# Flagellar attachment zone protein 10 (Tb927.7.3330) in Trypanosoma brucei

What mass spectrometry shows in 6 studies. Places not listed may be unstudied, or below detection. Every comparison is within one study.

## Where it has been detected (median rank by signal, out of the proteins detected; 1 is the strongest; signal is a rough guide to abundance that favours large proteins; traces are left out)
* bloodstream form; rank 120 of 3900 (1 study)
* cultured cells; rank 240 of 3700 (4 studies, 93 to 380)

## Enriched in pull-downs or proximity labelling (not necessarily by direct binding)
* Alba4::APEX2 pull-down in TbDYRK knockout vs parental line without tag, late infection, in streptavidin pull-downs after APEX2 proximity labelling in Trypanosoma brucei bloodstream forms purified from infected mice: 2.6x (n=3)